Title: TG 12:0_12:0_18:1

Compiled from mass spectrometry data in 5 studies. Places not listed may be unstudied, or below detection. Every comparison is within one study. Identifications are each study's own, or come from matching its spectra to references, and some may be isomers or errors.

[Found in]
  superior frontal grey matter (Homo sapiens) [1 study]
  superior frontal white matter (Homo sapiens) [1 study]
  superior parietal grey matter (Homo sapiens) [1 study]
  superior parietal white matter (Homo sapiens) [1 study]
  blood (Homo sapiens) [1 study]
  white adipose tissue (Homo sapiens) [1 study]
  retina (Mus musculus) [1 study]

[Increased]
  blood plasma of B16F10 melanoma-bearing C57BL/6 mice | low vs high oleic acid diet, both with vehicle | 140x (n=6)